Rhodotorula toruloides RHTO_08048 – Glycoside hydrolase, family 5

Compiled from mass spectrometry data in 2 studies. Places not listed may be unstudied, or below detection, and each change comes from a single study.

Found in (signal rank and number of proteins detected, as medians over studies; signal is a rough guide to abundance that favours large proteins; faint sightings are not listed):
cultured cells: rank 1900 of 2800 (1 study)

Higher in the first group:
xylose vs glucose as sole carbon source [Rhodotorula toruloides CBS 14 cells grown in batch bioreactor cultures under nitrogen limitation]: 2.3-fold (n=3)
120 h stationary phase vs 48 h exponential phase [Rhodotorula toruloides cells grown on xylose in batch bioreactors]: 1.7-fold (n=3)
168 h late stationary phase vs 48 h exponential phase [Rhodotorula toruloides cells grown on xylose in batch bioreactors]: 1.7-fold (n=3)